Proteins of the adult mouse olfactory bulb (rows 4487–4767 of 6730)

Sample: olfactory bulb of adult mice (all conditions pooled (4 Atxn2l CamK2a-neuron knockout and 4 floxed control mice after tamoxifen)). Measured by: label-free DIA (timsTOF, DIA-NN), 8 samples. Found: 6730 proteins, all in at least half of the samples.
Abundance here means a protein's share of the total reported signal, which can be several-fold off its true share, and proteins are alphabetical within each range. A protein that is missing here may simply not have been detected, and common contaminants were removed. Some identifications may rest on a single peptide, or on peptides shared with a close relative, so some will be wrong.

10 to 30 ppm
gene name	protein	organism
ABCG2		
ACOX1		
ACVR1		
ADCY1		
ADGRG1		
AFF4		
AHDC1		
AKAP1		
ALG11		
ALS2		
ANKHD1		
AP3M1		
APBB2		
APIP		
ARFRP1		
ARHGEF4		
ASIC2		
ATXN7L3B		
BCKDK		
BET1L		
C17orf75		
C20orf27		
C9orf78		
CAMTA2		
CAPN7		
CARMIL1		
CBL		
CCDC28B		
CCDC9		
CCNT1		
CELF3		
CFAP300	Cilia- and flagella-associated protein 300	Monodelphis domestica
CFB		
CFI		
CIC		
CLASRP		
CLCA2		
CLCN2		
CLSTN2		
CMC2		
CMC4		
CNNM2		
CNOT2		
COG5		
COMMD2		
COX14		
CPSF2		
CSAD		
DDHD2		
DDX25		
DENND5A		
DIPK1B		
DPP4		
DPP8		
DTNB		
DUSP19		
DVL3		
EARS2		
EBNA1BP2		
ECHDC1		
ECSIT		
EIF6		
EPB41L4B		
EPHX1		
EPHX2		
ESS2		
ETNPPL		
EVA1A		
EXOSC2		
FADS1		
FAHD1		
Fam117b	F117B protein	Callaeas wilsoni
FAM210A	Family with sequence similarity 210 member A	Pelodiscus sinensis
FAM219A	Protein FAM219A isoform X2	Astyanax mexicanus
FAR1		
FBXL20		
FBXO10		
FBXO38		
FGFR1		
FHIP1B		
FHOD3		
FLRT2		
FRMD4B		
FYCO1		
GANC		
GNG10		
GOLT1B		
GPT		
GRIP2		
GRSF1		
GTPBP4		
HCN3		
HOMER3		
HS2ST1		
HSPB1		
HSPBP1		
IAH1		
ITIH5		
JPH3		
KANK3		
KCNH5		
KCTD21		
KDM1A		
KIAA1191	KIAA1191 isoform 8	Pongo abelii
KIF21B		
KIRREL1		
KLC3		
LAMA5		
LANCL3		
LDB1		
LIG3		
LRCH1		
LRRC4C		
MAP3K12		
MAP3K5		
MAP4K2		
MAPKAP1		
MAX		
MED15		
MED20		
MED21		
MED30		
MED7		
MGRN1		
MORC2		
MORF4L2		
MRPL47		
MRPL49		
MRPS21		
MRPS31		
MUL1		
MYO9A		
NAA38		
NADK		
NAT14		
NCOA1		
NCOA7		
NCOR2		
NELFE		
NENF		
NFIC		
NHP2		
NIPSNAP3A		
NPC1		
NPR2		
NPTX2		
NRP2		
NT5C3B		
NTNG1		
NTNG2		
NUDCD1		
NUP188		
OTUD4		
OTULIN		
PAK6		
PANX2		
PATL1		
PAXBP1		
PDZD11		
PEAK1		
PEX19		
PHF10		
PIGG		
PLEKHA6		
PLEKHF2		
POGZ		
POLR2C		
POLR2D		
PPFIBP2		
PPP1R16B		
PRKCD		
PRKG2		
PRRC1		
PSMG3		
PTCD3		
PUS7		
RAB27A		
RAB28		
RANBP6		
RASGEF1A		
RBM27		
RGS20		
RHOQ		
RIPOR2		
RMC1		
RMDN2		
RMND1		
RND3		
RNF128		
RPAP3		
RPS28		
RPS6KA6		
S100a11	Protein S100	Phodopus roborovskii
SAMHD1		
SCN8A		
SDR39U1		
SEC11A		
SEMA4D		
SERAC1		
SETD2		
SEZ6L2		
SGCD		
SGCE		
SGF29		
SH3RF1		
SKIC3		
SLC22A23		
SLC4A3		
SLC6A9		
SLC9A9		
SMARCD3		
SMG1		
SMPD1		
SMPD4		
SNRPA		
SNX14		
SP3		
SPATS2		
SPCS1		
SPRY4		
SQOR		
SRF		
SSX2IP		
STK38		
STMN4		
SUN1		
SYNGR1		
SYT11		
TAMM41		
TAPT1		
TBCEL		
TCF20		
TDRD3		
TDRD7		
TERF2IP		
TLK2		
TLNRD1		
TMCC3		
TMEM214	Transmembrane protein 214	Coturnix japonica
TMEM33		
TMF1		
TMSB4X		
TNS3		
TOR1A		
TOX4		
TP53BP2		
TRAF7		
TRIM24		
TRIM44		
TRMT10C		
TSPYL4		
TTC26		
TXNDC9		
UAP1L1		
UBA5		
UBL3		
UBXN2B		
UNC13B		
UNC13C		
UNC45A		
USE1		
USF1		
USP13		
USP30		
USP31		
USP8		
VASP		
VEZF1		
WAC		
WASHC5		
WDR17		
XDH		
XKR4		
XRN1		
YBX3		
YPEL5		
ZFAND3		
ZFYVE9		
ZMYND8		
ZNF281		
ZNF384		